Proteome of human embryonic stem cell-derived brainstem organoids (rows 1–185 of 2964)

Brainstem organoids were generated from H9 human embryonic stem cells in suspension culture on an orbital shaker. The protocol used dual SMAD inhibition for neural induction, then FGF2 and EGF for progenitor expansion, followed by neurotrophic factors for maturation. The organoids are described as containing midbrain and hindbrain progenitors, dopaminergic, noradrenergic and cholinergic neurons, and neural crest-derived cells.

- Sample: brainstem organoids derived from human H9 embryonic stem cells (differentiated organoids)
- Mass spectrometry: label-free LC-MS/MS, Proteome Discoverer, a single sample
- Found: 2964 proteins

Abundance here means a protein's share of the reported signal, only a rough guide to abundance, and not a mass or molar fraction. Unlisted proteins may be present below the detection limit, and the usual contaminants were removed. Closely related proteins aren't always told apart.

| rank | gene | accession | protein | share (%) |
| --- | --- | --- | --- | --- |
| 1 | ACTG1 | P63261 | Actin, cytoplasmic 2 | 5.8 |
| 2 | H2BC12 | O60814 | Histone H2B type 1-K | 4.7 |
| 3 | H3C1 | P68431 | Histone H3.1 | 4.5 |
| 4 | H4C1 | P62805 | Histone H4 | 4 |
| 5 | TUBB | P07437 | Tubulin beta chain | 3.6 |
| 6 | H2AC18 | Q6FI13 | Histone H2A type 2-A | 3.4 |
| 7 | TUBA1A | Q71U36 | Tubulin alpha-1A chain | 3.4 |
| 8 | H1-4 | P10412 | Histone H1.4 | 2.5 |
| 9 | CRABP1 | P29762 | Cellular retinoic acid-binding protein 1 | 2.3 |
| 10 | GAPDH | P04406 | Glyceraldehyde-3-phosphate dehydrogenase | 1.5 |
| 11 | VIM | P08670 | Vimentin | 1.3 |
| 12 | EEF1A1 | P68104 | Elongation factor 1-alpha 1 | 1.2 |
| 13 | H1-5 | P16401 | Histone H1.5 | 1.1 |
| 14 | HSPA8 | P11142 | Heat shock cognate 71 kDa protein | 1.1 |
| 15 | HSP90AB1 | P08238 | Heat shock protein HSP 90-beta | 0.96 |
| 16 | PPIA | P62937 | Peptidyl-prolyl cis-trans isomerase A | 0.81 |
| 17 | PKM | P14618 | Pyruvate kinase PKM | 0.8 |
| 18 | ENO1 | P06733 | Alpha-enolase | 0.75 |
| 19 | HSPA5 | P11021 | Endoplasmic reticulum chaperone BiP | 0.74 |
| 20 | HSPD1 | P10809 | 60 kDa heat shock protein, mitochondrial | 0.66 |
| 21 | TUBB3 | Q13509 | Tubulin beta-3 chain | 0.66 |
| 22 | HNRNPA2B1 | P22626 | Heterogeneous nuclear ribonucleoproteins A2/B1 | 0.61 |
| 23 | UBA1 | P22314 | Ubiquitin-like modifier-activating enzyme 1 | 0.58 |
| 24 | HNRNPU | Q00839 | Heterogeneous nuclear ribonucleoprotein U | 0.58 |
| 25 | HSP90AA1 | P07900 | Heat shock protein HSP 90-alpha | 0.54 |
| 26 | ATP5F1B | P06576 | ATP synthase F(1) complex subunit beta, mitochondrial | 0.52 |
| 27 | PDIA3 | P30101 | Protein disulfide-isomerase A3 | 0.51 |
| 28 | HSP90B1 | P14625 | Endoplasmin | 0.51 |
| 29 | EEF2 | P13639 | Elongation factor 2 | 0.49 |
| 30 | PRDX1 | Q06830 | Peroxiredoxin-1 | 0.49 |
| 31 | DPYSL2 | Q16555 | Dihydropyrimidinase-related protein 2 | 0.48 |
| 32 | HNRNPC | P07910 | Heterogeneous nuclear ribonucleoproteins C1/C2 | 0.48 |
| 33 | CKB | P12277 | Creatine kinase B-type | 0.48 |
| 34 | HNRNPM | P52272 | Heterogeneous nuclear ribonucleoprotein M | 0.46 |
| 35 | LDHB | P07195 | L-lactate dehydrogenase B chain | 0.43 |
| 36 | HNRNPA1 | P09651 | Heterogeneous nuclear ribonucleoprotein A1 | 0.41 |
| 37 | TPI1 | P60174 | Triosephosphate isomerase | 0.38 |
| 38 | HMGB1 | P09429 | High mobility group protein B1 | 0.37 |
| 39 | NPM1 | P06748 | Nucleophosmin | 0.35 |
| 40 | ATP5F1A | P25705 | ATP synthase F(1) complex subunit alpha, mitochondrial | 0.34 |
| 41 | H2AC4 | P04908 | Histone H2A type 1-B/E | 0.33 |
| 42 | SFPQ | P23246 | Splicing factor, proline- and glutamine-rich | 0.31 |
| 43 | MAP1B | P46821 | Microtubule-associated protein 1B | 0.31 |
| 44 | HNRNPK | P61978 | Heterogeneous nuclear ribonucleoprotein K | 0.3 |
| 45 | TUBB2A | Q13885 | Tubulin beta-2A chain | 0.3 |
| 46 | TUBB4B | P68371 | Tubulin beta-4B chain | 0.29 |
| 47 | DYNC1H1 | Q14204 | Cytoplasmic dynein 1 heavy chain 1 | 0.29 |
| 48 | NONO | Q15233 | Non-POU domain-containing octamer-binding protein | 0.28 |
| 49 | IGF2BP1 | Q9NZI8 | Insulin-like growth factor 2 mRNA-binding protein 1 | 0.28 |
| 50 | GANAB | Q14697 | Neutral alpha-glucosidase AB | 0.28 |
| 51 | YWHAE | P62258 | 14-3-3 protein epsilon | 0.28 |
| 52 | ALDOA | P04075 | Fructose-bisphosphate aldolase A | 0.27 |
| 53 | RAN | P62826 | GTP-binding nuclear protein Ran | 0.27 |
| 54 | PGK1 | P00558 | Phosphoglycerate kinase 1 | 0.26 |
| 55 | RPS2 | P15880 | Small ribosomal subunit protein uS5 | 0.26 |
| 56 | PRDX2 | P32119 | Peroxiredoxin-2 | 0.26 |
| 57 | TKT | P29401 | Transketolase | 0.25 |
| 58 | H2BC3 | P33778 | Histone H2B type 1-B | 0.25 |
| 59 | HSPA1A | P0DMV8 | Heat shock 70 kDa protein 1A | 0.24 |
| 60 | CFL1 | P23528 | Cofilin-1 | 0.24 |
| 61 | HSPE1 | P61604 | 10 kDa heat shock protein, mitochondrial | 0.24 |
| 62 | MATR3 | P43243 | Matrin-3 | 0.23 |
| 63 | DPYSL3 | Q14195 | Dihydropyrimidinase-related protein 3 | 0.23 |
| 64 | LMNB1 | P20700 | Lamin-B1 | 0.23 |
| 65 | XRCC6 | P12956 | X-ray repair cross-complementing protein 6 | 0.22 |
| 66 | YWHAQ | P27348 | 14-3-3 protein theta | 0.22 |
| 67 | GSTP1 | P09211 | Glutathione S-transferase P | 0.21 |
| 68 | RPL4 | P36578 | Large ribosomal subunit protein uL4 | 0.21 |
| 69 | PGAM1 | P18669 | Phosphoglycerate mutase 1 | 0.21 |
| 70 | RPL7A | P62424 | Large ribosomal subunit protein eL8 | 0.2 |
| 71 | NCL | P19338 | Nucleolin | 0.2 |
| 72 | CLTC | Q00610 | Clathrin heavy chain 1 | 0.2 |
| 73 | HNRNPH1 | P31943 | Heterogeneous nuclear ribonucleoprotein H | 0.2 |
| 74 | FASN | P49327 | Fatty acid synthase | 0.2 |
| 75 | DDX17 | Q92841 | Probable ATP-dependent RNA helicase DDX17 | 0.19 |
| 76 | SERPINH1 | P50454 | Serpin H1 | 0.19 |
| 77 | STMN1 | P16949 | Stathmin | 0.19 |
| 78 | FLNA | P21333 | Filamin-A | 0.19 |
| 79 | RPL6 | Q02878 | Large ribosomal subunit protein eL6 | 0.18 |
| 80 | MDH2 | P40926 | Malate dehydrogenase, mitochondrial | 0.18 |
| 81 | PCBP1 | Q15365 | Poly(rC)-binding protein 1 | 0.18 |
| 82 | CCT3 | P49368 | T-complex protein 1 subunit gamma | 0.18 |
| 83 | PFN1 | P07737 | Profilin-1 | 0.18 |
| 84 | FSCN1 | Q16658 | Fascin | 0.17 |
| 85 | CCT8 | P50990 | T-complex protein 1 subunit theta | 0.17 |
| 86 | TUBB2B | Q9BVA1 | Tubulin beta-2B chain | 0.17 |
| 87 | HNRNPR | O43390 | Heterogeneous nuclear ribonucleoprotein R | 0.17 |
| 88 | UCHL1 | P09936 | Ubiquitin carboxyl-terminal hydrolase isozyme L1 | 0.17 |
| 89 | GDI1 | P31150 | Rab GDP dissociation inhibitor alpha | 0.16 |
| 90 | RPS4X | P62701 | Small ribosomal subunit protein eS4, X isoform | 0.16 |
| 91 | VCP | P55072 | Transitional endoplasmic reticulum ATPase | 0.16 |
| 92 | YWHAZ | P63104 | 14-3-3 protein zeta/delta | 0.16 |
| 93 | H2AZ1 | P0C0S5 | Histone H2A.Z | 0.16 |
| 94 | XRCC5 | P13010 | X-ray repair cross-complementing protein 5 | 0.16 |
| 95 | PDIA6 | Q15084 | Protein disulfide-isomerase A6 | 0.16 |
| 96 | HSPA9 | P38646 | Stress-70 protein, mitochondrial | 0.15 |
| 97 | HNRNPL | P14866 | Heterogeneous nuclear ribonucleoprotein L | 0.15 |
| 98 | PHGDH | O43175 | D-3-phosphoglycerate dehydrogenase | 0.15 |
| 99 | PDIA4 | P13667 | Protein disulfide-isomerase A4 | 0.15 |
| 100 | DHX9 | Q08211 | ATP-dependent RNA helicase A | 0.15 |
| 101 | ILF3 | Q12906 | Interleukin enhancer-binding factor 3 | 0.15 |
| 102 | KHDRBS1 | Q07666 | KH domain-containing, RNA-binding, signal transduction-associated protein 1 | 0.14 |
| 103 | RPL8 | P62917 | Large ribosomal subunit protein uL2 | 0.14 |
| 104 | NES | P48681 | Nestin | 0.14 |
| 105 | KHSRP | Q92945 | Far upstream element-binding protein 2 | 0.14 |
| 106 | CCT6A | P40227 | T-complex protein 1 subunit zeta | 0.14 |
| 107 | MYH10 | P35580 | Myosin-10 | 0.14 |
| 108 | HMGB2 | P26583 | High mobility group protein B2 | 0.14 |
| 109 | CRMP1 | Q14194 | Dihydropyrimidinase-related protein 1 | 0.14 |
| 110 | HNRNPD | Q14103 | Heterogeneous nuclear ribonucleoprotein D0 | 0.14 |
| 111 | INA | Q16352 | Alpha-internexin | 0.14 |
| 112 | TRIM28 | Q13263 | Transcription intermediary factor 1-beta | 0.13 |
| 113 | RPS11 | P62280 | Small ribosomal subunit protein uS17 | 0.13 |
| 114 | ACTA1 | P68133 | Actin, alpha skeletal muscle | 0.13 |
| 115 | RPSA | P08865 | Small ribosomal subunit protein uS2 | 0.13 |
| 116 | PRKDC | P78527 | DNA-dependent protein kinase catalytic subunit | 0.13 |
| 117 | EEF1D | P29692 | Elongation factor 1-delta | 0.13 |
| 118 | H1-10 | Q92522 | Histone H1.10 | 0.13 |
| 119 | MIF | P14174 | Macrophage migration inhibitory factor | 0.13 |
| 120 | RPL3 | P39023 | Large ribosomal subunit protein uL3 | 0.13 |
| 121 | MACROH2A1 | O75367 | Core histone macro-H2A.1 | 0.13 |
| 122 | CCT7 | Q99832 | T-complex protein 1 subunit eta | 0.12 |
| 123 | MSN | P26038 | Moesin | 0.12 |
| 124 | RPL13 | P26373 | Large ribosomal subunit protein eL13 | 0.12 |
| 125 | EIF4A1 | P60842 | Eukaryotic initiation factor 4A-I | 0.12 |
| 126 | TCP1 | P17987 | T-complex protein 1 subunit alpha | 0.12 |
| 127 | RBMX | P38159 | RNA-binding motif protein, X chromosome | 0.12 |
| 128 | DDX39B | Q13838 | Spliceosome RNA helicase DDX39B | 0.12 |
| 129 | CCT2 | P78371 | T-complex protein 1 subunit beta | 0.12 |
| 130 | RPS14 | P62263 | Small ribosomal subunit protein uS11 | 0.12 |
| 131 | EEF1G | P26641 | Elongation factor 1-gamma | 0.12 |
| 132 | RPL5 | P46777 | Large ribosomal subunit protein uL18 | 0.12 |
| 133 | SRSF1 | Q07955 | Serine/arginine-rich splicing factor 1 | 0.12 |
| 134 | PEBP1 | P30086 | Phosphatidylethanolamine-binding protein 1 | 0.12 |
| 135 | RPS19 | P39019 | Small ribosomal subunit protein eS19 | 0.12 |
| 136 | RPS27A | P62979 | Ubiquitin-ribosomal protein eS31 fusion protein | 0.11 |
| 137 | SRSF3 | P84103 | Serine/arginine-rich splicing factor 3 | 0.11 |
| 138 | RPS8 | P62241 | Small ribosomal subunit protein eS8 | 0.11 |
| 139 | DPYSL5 | Q9BPU6 | Dihydropyrimidinase-related protein 5 | 0.11 |
| 140 | FUBP1 | Q96AE4 | Far upstream element-binding protein 1 | 0.11 |
| 141 | CALR | P27797 | Calreticulin | 0.11 |
| 142 | RPL7 | P18124 | Large ribosomal subunit protein uL30 | 0.11 |
| 143 | P4HB | P07237 | Protein disulfide-isomerase | 0.11 |
| 144 | HNRNPA3 | P51991 | Heterogeneous nuclear ribonucleoprotein A3 | 0.1 |
| 145 | IDH1 | O75874 | Isocitrate dehydrogenase [NADP] cytoplasmic | 0.1 |
| 146 | PARP1 | P09874 | Poly [ADP-ribose] polymerase 1 | 0.1 |
| 147 | RPS3A | P61247 | Small ribosomal subunit protein eS1 | 0.1 |
| 148 | HMGN2 | P05204 | Non-histone chromosomal protein HMG-17 | 0.1 |
| 149 | YWHAG | P61981 | 14-3-3 protein gamma | 0.1 |
| 150 | PGD | P52209 | 6-phosphogluconate dehydrogenase, decarboxylating | 0.099 |
| 151 | PHB2 | Q99623 | Prohibitin-2 | 0.098 |
| 152 | CCT5 | P48643 | T-complex protein 1 subunit epsilon | 0.096 |
| 153 | NASP | P49321 | Nuclear autoantigenic sperm protein | 0.094 |
| 154 | NEFM | P07197 | Neurofilament medium polypeptide | 0.094 |
| 155 | HNRNPH3 | P31942 | Heterogeneous nuclear ribonucleoprotein H3 | 0.094 |
| 156 | KPNB1 | Q14974 | Importin subunit beta-1 | 0.093 |
| 157 | HYOU1 | Q9Y4L1 | Hypoxia up-regulated protein 1 | 0.092 |
| 158 | ANXA5 | P08758 | Annexin A5 | 0.092 |
| 159 | RPS3 | P23396 | Small ribosomal subunit protein uS3 | 0.091 |
| 160 | SHMT2 | P34897 | Serine hydroxymethyltransferase, mitochondrial | 0.091 |
| 161 | HSPB1 | P04792 | Heat shock protein beta-1 | 0.09 |
| 162 | SRSF7 | Q16629 | Serine/arginine-rich splicing factor 7 | 0.09 |
| 163 | STIP1 | P31948 | Stress-induced-phosphoprotein 1 | 0.09 |
| 164 | PPIB | P23284 | Peptidyl-prolyl cis-trans isomerase B | 0.09 |
| 165 | RPS16 | P62249 | Small ribosomal subunit protein uS9 | 0.09 |
| 166 | CKAP4 | Q07065 | Cytoskeleton-associated protein 4 | 0.09 |
| 167 | GOT2 | P00505 | Aspartate aminotransferase, mitochondrial | 0.09 |
| 168 | RACK1 | P63244 | Small ribosomal subunit protein RACK1 | 0.089 |
| 169 | HSPA4 | P34932 | Heat shock 70 kDa protein 4 | 0.088 |
| 170 | RPL10 | P27635 | Large ribosomal subunit protein uL16 | 0.087 |
| 171 | RPL18 | Q07020 | Large ribosomal subunit protein eL18 | 0.086 |
| 172 | CCT4 | P50991 | T-complex protein 1 subunit delta | 0.085 |
| 173 | RPS6 | P62753 | Small ribosomal subunit protein eS6 | 0.085 |
| 174 | CANX | P27824 | Calnexin | 0.085 |
| 175 | RPL27A | P46776 | Large ribosomal subunit protein uL15 | 0.084 |
| 176 | RPL26 | P61254 | Large ribosomal subunit protein uL24 | 0.083 |
| 177 | RPL21 | P46778 | Large ribosomal subunit protein eL21 | 0.083 |
| 178 | MACROH2A2 | Q9P0M6 | Core histone macro-H2A.2 | 0.083 |
| 179 | GPI | P06744 | Glucose-6-phosphate isomerase | 0.083 |
| 180 | GDI2 | P50395 | Rab GDP dissociation inhibitor beta | 0.082 |
| 181 | VAT1 | Q99536 | Synaptic vesicle membrane protein VAT-1 homolog | 0.082 |
| 182 | RPS20 | P60866 | Small ribosomal subunit protein uS10 | 0.081 |
| 183 | PGRMC1 | O00264 | Membrane-associated progesterone receptor component 1 | 0.081 |
| 184 | VDAC2 | P45880 | Non-selective voltage-gated ion channel VDAC2 | 0.081 |
| 185 | ATP5PO | P48047 | ATP synthase peripheral stalk subunit OSCP, mitochondrial | 0.081 |

Several neural proteins rank among the most abundant: cellular retinoic acid-binding protein 1 (CRABP1), neuronal beta-III tubulin (TUBB3), MAP1B, DPYSL2, brain-type creatine kinase (CKB) and vimentin. Together they point to a mix of neural progenitors and differentiating neurons.